PS 14:0_20:4

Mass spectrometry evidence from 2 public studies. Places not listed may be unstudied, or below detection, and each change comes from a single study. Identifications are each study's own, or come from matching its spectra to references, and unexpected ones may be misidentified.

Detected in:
- liver (Mus musculus): 1 study

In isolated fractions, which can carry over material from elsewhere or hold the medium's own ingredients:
- skeletal muscle, mitochondria (Mus musculus): 1 study

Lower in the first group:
- chronic 10% CCl4 vs olive oil control, in liver of adult male mice: 3.1-fold (n=6)
- acute 1% CCl4 vs olive oil control, in liver of adult male mice: 1.8-fold (n=6)
- acute 5% CCl4 vs olive oil control, in liver of adult male mice: 1.9-fold (n=6)